## Protein differences between Arabidopsis thaliana suspension cells resupplied with phosphate or with phosphite after starvation

After a period of phosphate starvation, Arabidopsis thaliana suspension cells were given either phosphate or phosphite. Both are sensed similarly, but only phosphate can be used as a source of phosphorus. Differences between the two treatments therefore point to responses that depend on actual phosphorus nutrition.

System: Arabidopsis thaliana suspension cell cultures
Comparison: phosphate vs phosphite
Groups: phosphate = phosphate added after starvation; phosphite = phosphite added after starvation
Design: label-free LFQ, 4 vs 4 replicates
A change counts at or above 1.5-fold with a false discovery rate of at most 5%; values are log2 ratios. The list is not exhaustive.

Of 3404 proteins compared, 152 were higher and 91 lower in “phosphate” than in “phosphite”.

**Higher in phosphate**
FUC95A (Alpha-L-fucosidase 2) [Q8L7W8]: +2.5, 4/4 agree
XYL1 (Alpha-xylosidase 1) [Q9S7Y7]: +2.3, 4/4 agree
BGAL10 (Beta-galactosidase 10) [Q9FN08]: +2.2, 4/4 agree
BGLU15 (Beta-glucosidase 15) [O64879]: +1.8, 4/4 agree
XTH4 (Xyloglucan endotransglucosylase/hydrolase protein 4) [Q39099]: +1.8, 4/4 agree
SCPL45 (Serine carboxypeptidase-like 45) [Q93Y09]: +1.8, 4/4 agree
SBT1.8 (Subtilisin-like protease SBT1.8) [Q9ZUF6]: +1.7, 4/4 agree
CP12-1 (Calvin cycle protein CP12-1, chloroplastic) [O22914]: +1.7, 4/4 agree
AT4G30330 (Small nuclear ribonucleoprotein family protein): +1.6, 4/4 agree
FAD-OXR (Berberine bridge enzyme-like 22) [Q9SUC6]: +1.5, 4/4 agree
RFS6 (Probable galactinol--sucrose galactosyltransferase 6) [Q8RX87]: +1.5, 4/4 agree
ERD10 (Dehydrin ERD10) [P42759]: +1.5, 4/4 agree
At1g78850/At1g78860 (EP1-like glycoprotein 3) [Q9ZVA4]: +1.4, 4/4 agree
AT3G08030 (DNA-directed RNA polymerase subunit beta (Protein of unknown function%2C DUF642)): +1.4, 4/4 agree
AT3G57000.1 (nucleolar essential protein-like protein): +1.4, 4/4 agree
AT3G11450.1 (DnaJ and Myb-like DNA-binding domain-containing protein): +1.3, 4/4 agree
At5g13200 (GEM-like protein 5) [Q9LYV6]: +1.3, 4/4 agree
ACX2 (Acyl-coenzyme A oxidase 2, peroxisomal) [O65201]: +1.3, 4/4 agree
AT1G29320 (Transducin/WD40 repeat-like superfamily protein): +1.3, 4/4 agree
NOC3 (Nucleolar complex-associated protein 3) [F4IDJ0]: +1.3, 4/4 agree
At2g21640 (marker for oxidative stress response protein) [AT2G21640]: +1.3, 4/4 agree
GRDP1 (Glycine-rich domain-containing protein 1) [Q9ZQ47]: +1.3, 4/4 agree
NUG2 (Nuclear/nucleolar GTPase 2) [Q9C923]: +1.3, 4/4 agree
At4g24780/At1g67750 (Probable pectate lyase 18) [Q9C5M8]: +1.2, 4/4 agree
At5g04600 (RNA-binding (RRM/RBD/RNP motifs) family protein) [AT5G04600]: +1.2, 4/4 agree
PAP18 (Purple acid phosphatase 18) [Q9LJU7]: +1.2, 4/4 agree
NCER2 (Neutral ceramidase 2) [Q304B9]: +1.2, 4/4 agree
PER21 (Peroxidase 21) [Q42580]: +1.2, 4/4 agree
ERD14 (Dehydrin ERD14) [P42763]: +1.2, 4/4 agree
BAM1 (Beta-amylase 1, chloroplastic) [Q9LIR6]: +1.1, 4/4 agree
At3g60360 (Probable U3 small nucleolar RNA-associated protein 11) [Q9M223]: +1.1, 3/3 agree
RH29 (Putative DEAD-box ATP-dependent RNA helicase 29) [O49289]: +1.1, 4/4 agree
KIN14C/KIN14D (Kinesin-like protein KIN-14C) [Q07970]: +1.1, 4/4 agree
At5g08420 (RNA-binding KH domain-containing protein) [AT5G08420]: +1.1, 4/4 agree
PGIP1 (Polygalacturonase inhibitor 1) [Q9M5J9]: +1.1, 4/4 agree
AT4G15420 (Ubiquitin fusion degradation UFD1 family protein): +1.1, 4/4 agree
At5g22100 (Probable RNA 3'-terminal phosphate cyclase-like protein) [Q9C578]: +1.1, 4/4 agree
At3g06610 (DNA-binding enhancer protein-like protein) [AT3G06610]: +1.1, 4/4 agree
At3g58660 (Ribosomal protein L1p/L10e family) [AT3G58660]: +1.0, 4/4 agree
At2g21440 (RNA-binding (RRM/RBD/RNP motifs) family protein) [AT2G21440]: +1.0, 4/4 agree
NLE1 (Notchless protein homolog) [Q9FLX9]: +1.0, 4/4 agree
EHD2 (EH domain-containing protein 2) [B3LF48]: +1.0, 4/4 agree
CML20 (Probable calcium-binding protein CML20) [O82659]: +1.0, 4/4 agree
AT5G54870.1 (inositol-1%2C4%2C5-trisphosphate 5-phosphatase): +1.0, 4/4 agree
RBP47B' (Polyadenylate-binding protein RBP47B') [Q8VXZ9]: +1.0, 4/4 agree
RH57 (DEAD-box ATP-dependent RNA helicase 57) [Q84TG1]: +1.0, 4/4 agree
SMC4 (Structural maintenance of chromosomes protein 4) [Q9FJL0]: +1.0, 4/4 agree
At1g33680 (KH domain-containing protein) [AT1G33680]: +1.0, 4/4 agree
At3g23620 (Ribosome production factor 2 homolog) [Q9LUG5]: +1.0, 4/4 agree
TOP2 (DNA topoisomerase 2) [P30182]: +1.0, 3/3 agree
RDM16 (Protein RDM16) [Q9C7E7]: +0.9, 4/4 agree
ASPG1 (Protein ASPARTIC PROTEASE IN GUARD CELL 1) [Q9LS40]: +0.9, 4/4 agree
RH7 (DEAD-box ATP-dependent RNA helicase 7) [Q39189]: +0.9, 4/4 agree
XTH24 (Xyloglucan endotransglucosylase/hydrolase protein 24) [P24806]: +0.9, 4/4 agree
DOT2 (SART-1 family protein DOT2) [Q9LFE0]: +0.9, 4/4 agree
AT3G12670.1 (CTP synthase family protein): +0.9, 4/4 agree
At2g31410 (coiled-coil protein) [AT2G31410]: +0.9, 4/4 agree
RH32 (DEAD-box ATP-dependent RNA helicase 32) [Q9FFT9]: +0.9, 4/4 agree
ENODL15 (Early nodulin-like protein 15) [Q9SZ51]: +0.9, 4/4 agree
AT2G45730.1 (eukaryotic initiation factor 3 gamma subunit family protein): +0.9, 4/4 agree
AIG2B (Protein AIG2 B) [Q9MBH2]: +0.9, 4/4 agree
XTH22 (Xyloglucan endotransglucosylase/hydrolase protein 22) [Q38857]: +0.9, 4/4 agree
MOS1 (Protein MODIFIER OF SNC1 1) [Q9SB63]: +0.9, 4/4 agree
IPMS2 (2-isopropylmalate synthase 2, chloroplastic) [Q9C550]: +0.9, 4/4 agree
AT5G21105 (Plant L-ascorbate oxidase): +0.9, 4/4 agree
TIO (Serine/threonine-protein kinase TIO) [Q2QAV0]: +0.9, 4/4 agree
ACC2 (Acetyl-CoA carboxylase 2) [F4I1L3]: +0.9, 4/4 agree
AT4G37090 (UDP-N-acetylmuramoyl-L-alanyl-D-glutamate-2%2C 6-diaminopimelate ligase): +0.9, 4/4 agree
PAE11 (Pectin acetylesterase 11) [Q9FH82]: +0.9, 4/4 agree
RPL24C (Probable ribosome biogenesis protein RLP24) [O22165]: +0.9, 4/4 agree
At1g36730 (Probable eukaryotic translation initiation factor 5-1) [Q9C8F1]: +0.9, 4/4 agree
XRN3 (5'-3' exoribonuclease 3) [Q9FQ03]: +0.9, 4/4 agree
NMT1 (Phosphoethanolamine N-methyltransferase 1) [Q9FR44]: +0.9, 4/4 agree
DEGP9 (Protease Do-like 9) [Q9FL12]: +0.8, 4/4 agree
At2g40430 (Ribosome biogenesis protein NOP53) [O22892]: +0.8, 4/4 agree
CSP4 (Cold shock domain-containing protein 4) [Q38896]: +0.8, 4/4 agree
NSN1 (Guanine nucleotide-binding protein-like NSN1) [Q9M8Z5]: +0.8, 4/4 agree
NIH (DExH-box ATP-dependent RNA helicase DExH2) [F4IDQ6]: +0.8, 4/4 agree
RNP1 (Heterogeneous nuclear ribonucleoprotein 1) [Q8W034]: +0.8, 4/4 agree
At5g08180 (H/ACA ribonucleoprotein complex subunit 2-like protein) [Q9LEY9]: +0.8, 4/4 agree
AT5G40490.2 (RNA-binding (RRM/RBD/RNP motifs) family protein): +0.8, 4/4 agree
At2g47250 (Probable pre-mRNA-splicing factor ATP-dependent RNA helicase DEAH3) [O22899]: +0.8, 4/4 agree
SF1 (Splicing factor-like protein 1) [Q9LU44]: +0.8, 4/4 agree
At3g10530 (Transducin/WD40 repeat-like superfamily protein) [AT3G10530]: +0.8, 4/4 agree
ALY3 (THO complex subunit 4C) [Q94EH8]: +0.8, 4/4 agree
At1g41830 (SKU5-similar 6) [AT1G41830]: +0.8, 4/4 agree
AT4G30990 (ARM repeat superfamily protein): +0.8, 4/4 agree
AGAL1 (Alpha-galactosidase 1) [Q9FT97]: +0.8, 4/4 agree
PER28 (Peroxidase 28) [Q9SS67]: +0.8, 3/3 agree
PIP2-7 (Aquaporin PIP2-7) [P93004]: +0.8, 4/4 agree
At1g13930 (Nodulin-related protein 2) [Q9XI93]: +0.8, 3/3 agree
AT1G33590 (Leucine-rich repeat (LRR) family protein): +0.8, 4/4 agree
RGGC (RGG repeats nuclear RNA binding protein C) [Q9LVT8]: +0.8, 4/4 agree
EIF4B2 (Eukaryotic translation initiation factor 4B2) [Q9SAD7]: +0.8, 4/4 agree
At1g03350 (BSD domain-containing protein) [AT1G03350]: +0.8, 4/4 agree
At3g53970 (Probable proteasome inhibitor) [Q9M330]: +0.8, 4/4 agree
PRMT12 (Probable protein arginine N-methyltransferase 1.2) [O82210]: +0.8, 4/4 agree
CAM6/CAM7 (Calmodulin-6) [Q03509]: +0.8, 4/4 agree
At5g06360 (Ribosomal protein S8e family protein) [AT5G06360]: +0.7, 4/4 agree
BGAL1 (Beta-galactosidase 1) [Q9SCW1]: +0.7, 4/4 agree
AT5G06110 (DnaJ and myb-like DNA-binding domain-containing protein): +0.7, 4/4 agree
BRIX1-2/BRIX1-1 (Ribosome biogenesis protein BRX1 homolog 2) [Q9C928]: +0.7, 4/4 agree
PUX10 (Plant UBX domain-containing protein 10) [Q9M0N1]: +0.7, 4/4 agree
HDA6 (Histone deacetylase 6) [Q9FML2]: +0.7, 4/4 agree
AT1G25260.1 (Ribosomal protein L10 family protein): +0.7, 4/4 agree
At5g15750 (Alpha-L RNA-binding motif/Ribosomal protein S4 family protein) [AT5G15750]: +0.7, 4/4 agree
At4g32610 (copper ion binding protein) [AT4G32610]: +0.7, 4/4 agree
AT5G46020.1 (28 kDa heat/acid-stable phosphoprotein-like protein): +0.7, 4/4 agree
DBP (Remorin) [O80837]: +0.7, 4/4 agree
AT5G57120 (nucleolar/coiled-body phosphoprotein): +0.7, 4/4 agree
At5g49930 (zinc knuckle (CCHC-type) family protein) [AT5G49930]: +0.7, 4/4 agree
IYO (Transcriptional elongation regulator MINIYO) [Q8GYU3]: +0.7, 4/4 agree
At1g50920 (Nucleolar GTP-binding protein 1) [Q9C6I8]: +0.7, 4/4 agree
RUK (Serine/threonine-protein kinase RUNKEL) [F4JY37]: +0.7, 4/4 agree
APE1L (DNA-(apurinic or apyrimidinic site) endonuclease) [Q5XF07]: +0.7, 4/4 agree
At1g76160 (SKU5 similar 5) [AT1G76160]: +0.7, 4/4 agree
ALY4 (THO complex subunit 4D) [Q6NQ72]: +0.7, 4/4 agree
BAG4 (BAG family molecular chaperone regulator 4) [Q8RX71]: +0.7, 4/4 agree
At1g03140 (splicing factor Prp18 family protein) [AT1G03140]: +0.7, 4/4 agree
AT1G04850 (ubiquitin-associated (UBA)/TS-N domain-containing protein): +0.7, 4/4 agree
VAMP721/VAMP722 (Vesicle-associated membrane protein 721) [Q9ZTW3]: +0.7, 4/4 agree
At2g28600 (P-loop containing nucleoside triphosphate hydrolases superfamily protein) [AT2G28600]: +0.7, 4/4 agree
UXS3 (UDP-glucuronic acid decarboxylase 3) [Q9FIE8]: +0.7, 4/4 agree
HOP2 (Hsp70-Hsp90 organizing protein 2) [Q5XEP2]: +0.7, 4/4 agree
SCP2 (Sterol carrier protein 2) [Q9FMN0]: +0.7, 4/4 agree
RAD23D (Ubiquitin receptor RAD23d) [Q84L30]: +0.7, 4/4 agree
At4g25900 (Galactose mutarotase-like superfamily protein) [AT4G25900]: +0.7, 4/4 agree
AT1G30880 (Uncharacterized protein): +0.7, 4/4 agree
PRMT13 (Probable histone-arginine methyltransferase 1.3) [Q84W92]: +0.6, 4/4 agree
At3g07320 (O-Glycosyl hydrolases family 17 protein) [AT3G07320]: +0.6, 4/4 agree
AT4G39150 (DNAJ heat shock N-terminal domain-containing protein): +0.6, 4/4 agree
MAP1A (Methionine aminopeptidase 1A) [Q9SLN5]: +0.6, 4/4 agree
RPS27AC/RPS27AB/RPS27AA (Ubiquitin-ribosomal protein eS31x fusion protein) [P59233]: +0.6, 4/4 agree
AT5G66920.1 (SKU5 similar 17): +0.6, 4/4 agree
PUX3 (Plant UBX domain-containing protein 3) [Q9SUG6]: +0.6, 4/4 agree
LIS (U4/U6 small nuclear ribonucleoprotein PRP4-like protein) [O22212]: +0.6, 4/4 agree
AT3G11780 (MD-2-related lipid recognition domain-containing protein / ML domain-containing protein): +0.6, 4/4 agree
At3g26560 (Probable pre-mRNA-splicing factor ATP-dependent RNA helicase DEAH5) [Q38953]: +0.6, 4/4 agree
At2g20490 (H/ACA ribonucleoprotein complex subunit 3-like protein) [Q93XX8]: +0.6, 4/4 agree
RZ1C (Glycine-rich RNA-binding protein RZ1C) [Q8RWN5]: +0.6, 4/4 agree
AT5G38720.1 (ribosomal RNA-processing 7 protein): +0.6, 4/4 agree
EIF(ISO)4G1 (Eukaryotic translation initiation factor isoform 4G-1) [Q93ZT6]: +0.6, 4/4 agree
AT1G29250.1 (Alba DNA/RNA-binding protein): +0.6, 4/4 agree
AT4G39680 (SAP domain-containing protein): +0.6, 4/4 agree
XYLA (Xylose isomerase) [Q9FKK7]: +0.6, 4/4 agree
AT1G66070 (Translation initiation factor eIF3 subunit): +0.6, 4/4 agree
RPL10AB (Large ribosomal subunit protein uL1y) [P59230]: +0.6, 4/4 agree
RPL19B (Large ribosomal subunit protein eL19z) [Q9LUQ6]: +0.6, 4/4 agree
DCP5 (Protein decapping 5) [Q9C658]: +0.6, 4/4 agree
HAG3 (Elongator complex protein 3) [Q93ZR1]: +0.6, 4/4 agree
AT1G29370 (RNA polymerase II degradation factor-like protein (DUF1296)): +0.6, 4/4 agree
RPS25B (Small ribosomal subunit protein eS25y) [Q9SIK2]: +0.6, 4/4 agree

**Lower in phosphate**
PHT1-4 (Inorganic phosphate transporter 1-4) [Q96303]: -2.5, 4/4 agree
At4g39320 (microtubule-associated protein-like protein) [AT4G39320]: -1.9, 4/4 agree
APR3 (5'-adenylylsulfate reductase 3, chloroplastic) [P92980]: -1.8, 3/3 agree
At1g04680 (Probable pectate lyase 1) [Q940Q1]: -1.8, 4/4 agree
AOX1C (Ubiquinol oxidase 1c, mitochondrial) [O22048]: -1.6, 4/4 agree
AT1G72175 (E3 ubiquitin-protein ligase RNF170-like protein (DUF 1232)): -1.5, 2/2 agree
UGT72B1 (UDP-glycosyltransferase 72B1) [Q9M156]: -1.4, 4/4 agree
EXPA4/EXPA10/EXPA9/… (Expansin-A4) [O48818]: -1.3, 4/4 agree
GSTF2/GSTF3 (Glutathione S-transferase F2) [P46422]: -1.2, 4/4 agree
PCAP2 (Plasma membrane-associated cation-binding protein 2) [Q9LU05]: -1.2, 3/3 agree
RPS7 (Small ribosomal subunit protein uS7m) [P92557]: -1.1, 4/4 agree
SQD1 (UDP-sulfoquinovose synthase, chloroplastic) [O48917]: -1.1, 4/4 agree
THI1 (Thiamine thiazole synthase, chloroplastic) [Q38814]: -1.1, 4/4 agree
APR2 (5'-adenylylsulfate reductase 2, chloroplastic) [P92981]: -1.1, 4/4 agree
PAP12 (Fe(3+)-Zn(2+) purple acid phosphatase 12) [Q38924]: -1.1, 4/4 agree
PLC2 (Phosphoinositide phospholipase C 2) [Q39033]: -1.0, 4/4 agree
NRPD1 (DNA-directed RNA polymerase IV subunit 1) [Q9LQ02]: -1.0, 4/4 agree
RPP1A (Large ribosomal subunit protein P1w) [Q8LCW9]: -1.0, 4/4 agree
AT5G22460.3 (alpha/beta-Hydrolases superfamily protein): -1.0, 4/4 agree
At5g24760 (Alcohol dehydrogenase-like 6) [Q8LEB2]: -1.0, 4/4 agree
PAP24 (Probable inactive purple acid phosphatase 24) [Q8H1R2]: -1.0, 4/4 agree
PROC1 (Pyrroline-5-carboxylate reductase) [P54904]: -1.0, 4/4 agree
SQD2 (Sulfoquinovosyl transferase SQD2) [Q8S4F6]: -0.9, 3/3 agree
PHF1 (SEC12-like protein 1) [Q8GYE0]: -0.9, 4/4 agree
At1g64390 (Endoglucanase 6) [Q42059]: -0.9, 4/4 agree
AT5G11720.1 (Glycosyl hydrolases family 31 protein): -0.9, 2/2 agree
At4g10100 (Molybdopterin synthase sulfur carrier subunit) [Q9S7A3]: -0.9, 3/3 agree
PGDH2 (D-3-phosphoglycerate dehydrogenase 2, chloroplastic) [O04130]: -0.9, 4/4 agree
At5g27450 (Mevalonate kinase) [P46086]: -0.9, 4/4 agree
At3g05500 (REF/SRPP-like protein At3g05500) [Q9MA63]: -0.9, 4/4 agree
AOX1A/AOX1B (Ubiquinol oxidase 1a, mitochondrial) [Q39219]: -0.9, 4/4 agree
At1g63290 (Aldolase-type TIM barrel family protein) [AT1G63290]: -0.9, 4/4 agree
At3g04950 (SEC-C motif protein) [AT3G04950]: -0.9, 4/4 agree
RICE1 (Protein RISC-INTERACTING CLEARING 3'-5' EXORIBONUCLEASE 1) [Q9SF21]: -0.9, 4/4 agree
STR4 (Rhodanese-like domain-containing protein 4, chloroplastic) [Q9M158]: -0.9, 4/4 agree
CCOAOMT1 (Caffeoyl-CoA O-methyltransferase 1) [O49499]: -0.9, 4/4 agree
At2g46140 (Desiccation-related protein At2g46140) [O82355]: -0.9, 4/4 agree
PFP-BETA2 (Pyrophosphate--fructose 6-phosphate 1-phosphotransferase subunit beta 2) [F4JGR5]: -0.9, 4/4 agree
PAP25 (Purple acid phosphatase 25) [O23244]: -0.8, 4/4 agree
At1g32060 (Phosphoribulokinase, chloroplastic) [P25697]: -0.8, 4/4 agree
At1g07660 (Histone H4) [P59259]: -0.8, 4/4 agree
PPA4 (Soluble inorganic pyrophosphatase 4) [Q9LFF9]: -0.8, 4/4 agree
PORB (Protochlorophyllide reductase B, chloroplastic) [P21218]: -0.8, 4/4 agree
MUR4/At4g20460 (UDP-arabinose 4-epimerase 1) [Q9SA77]: -0.8, 4/4 agree
OVA6 (Proline--tRNA ligase, chloroplastic/mitochondrial) [Q9FYR6]: -0.8, 4/4 agree
NDPK3 (Nucleoside diphosphate kinase III, chloroplastic/mitochondrial) [O49203]: -0.8, 4/4 agree
MIK2 (MDIS1-interacting receptor like kinase 2) [Q8VZG8]: -0.8, 4/4 agree
EXLA3 (Expansin-like A3) [Q9LZT5]: -0.8, 4/4 agree
At2g42690 (Phospholipase A1-IIdelta) [Q9SJI7]: -0.8, 4/4 agree
At3g15890 (PTI1-like tyrosine-protein kinase At3g15890) [Q9LSC2]: -0.7, 4/4 agree
GSTU19 (Glutathione S-transferase U19) [Q9ZRW8]: -0.7, 4/4 agree
ACR12 (ACT domain-containing protein ACR12) [Q9LZ23]: -0.7, 4/4 agree
DVR (Divinyl chlorophyllide a 8-vinyl-reductase, chloroplastic) [Q1H537]: -0.7, 4/4 agree
AAP19-2 (AP-1 complex subunit sigma-2) [O23685]: -0.7, 4/4 agree
At4g14360 (Probable methyltransferase PMT3) [Q93YV7]: -0.7, 4/4 agree
RPL13D (Large ribosomal subunit protein eL13x) [Q9FF90]: -0.7, 4/4 agree
GGCT2;3 (Gamma-glutamylcyclotransferase 2-3) [Q84QC1]: -0.7, 4/4 agree
AT1G25570.1 (Di-glucose binding protein with Leucine-rich repeat domain-containing protein): -0.7, 4/4 agree
DHQS (3-dehydroquinate synthase, chloroplastic) [Q8VYV7]: -0.7, 4/4 agree
At1g60730 (Probable aldo-keto reductase 5) [Q9ASZ9]: -0.7, 4/4 agree
At5g47030 (ATP synthase subunit delta', mitochondrial) [Q96252]: -0.7, 4/4 agree
AGAL3 (Alpha-galactosidase 3) [Q8VXZ7]: -0.7, 4/4 agree
OPR1 (12-oxophytodienoate reductase 1) [Q8LAH7]: -0.7, 4/4 agree
AT2G21385 (Uncharacterized protein): -0.7, 4/4 agree
ASB2 (Anthranilate synthase beta subunit 2, chloroplastic) [Q9FJM5]: -0.7, 4/4 agree
AT1G20225.1 (Thioredoxin superfamily protein): -0.7, 4/4 agree
HIR2 (Hypersensitive-induced response protein 2) [Q9CAR7]: -0.7, 4/4 agree
At3g13150 (Pentatricopeptide repeat-containing protein At3g13150) [Q9LK58]: -0.6, 4/4 agree
FPS1 (Farnesyl pyrophosphate synthase 1, mitochondrial) [Q09152]: -0.6, 4/4 agree
PAP8 (Probable plastid-lipid-associated protein 8, chloroplastic) [Q941D3]: -0.6, 4/4 agree
At5g13450 (ATP synthase subunit O, mitochondrial) [Q96251]: -0.6, 4/4 agree
SIR (Assimilatory sulfite reductase (ferredoxin), chloroplastic) [Q9LZ66]: -0.6, 4/4 agree
MTX1 (Mitochondrial outer membrane import complex protein METAXIN) [O64471]: -0.6, 4/4 agree
AARE (Acylamino-acid-releasing enzyme) [Q84LM4]: -0.6, 4/4 agree
GDPDL3 (Glycerophosphodiester phosphodiesterase GDPDL3) [Q9SZ11]: -0.6, 4/4 agree
CAD5 (Cinnamyl alcohol dehydrogenase 5) [O49482]: -0.6, 4/4 agree
PYRD (Dihydroorotate dehydrogenase (quinone), mitochondrial) [P32746]: -0.6, 4/4 agree
CAT3 (Catalase-3) [Q42547]: -0.6, 4/4 agree
PAP6 (Plastid-lipid-associated protein 6, chloroplastic) [Q9LW57]: -0.6, 4/4 agree
AT4G22010.1 (SKU5 similar 4): -0.6, 4/4 agree
NAD7 (NADH dehydrogenase [ubiquinone] iron-sulfur protein 2) [P93306]: -0.6, 4/4 agree
SGPP (Haloacid dehalogenase-like hydrolase domain-containing protein Sgpp) [Q9ZVJ5]: -0.6, 4/4 agree
RBG6 (Small ribosomal subunit protein mS86) [Q9FZ84]: -0.6, 4/4 agree
AT5G66860.1 (Ribosomal protein L25/Gln-tRNA synthetase%2C anti-codon-binding domain-containing protein): -0.6, 4/4 agree
APX1 (L-ascorbate peroxidase 1, cytosolic) [Q05431]: -0.6, 4/4 agree
FHY (Bifunctional riboflavin kinase/FMN phosphatase) [Q84MD8]: -0.6, 4/4 agree
GSTF9 (Glutathione S-transferase F9) [O80852]: -0.6, 4/4 agree
RRL (Protein RETARDED ROOT GROWTH-LIKE) [Q9FNB2]: -0.6, 4/4 agree
ANN1 (Annexin D1) [Q9SYT0]: -0.6, 4/4 agree
CYS1 (Cysteine proteinase inhibitor 1) [Q945Q1]: -0.6, 4/4 agree
GGH2 (Gamma-glutamyl hydrolase 2) [O65355]: -0.6, 4/4 agree

Several starvation-response proteins are lower with phosphate than with phosphite, including PHT1-4, PAP12, PAP24, PAP25, SQD1, SQD2 and PHF1, which helps traffic phosphate transporters. This indicates that phosphite only partly switches off the starvation program. Cell-wall glycosidases are higher with phosphate, among them alpha-L-fucosidase FUC95A, alpha-xylosidase XYL1, beta-galactosidase 10 and XTH4.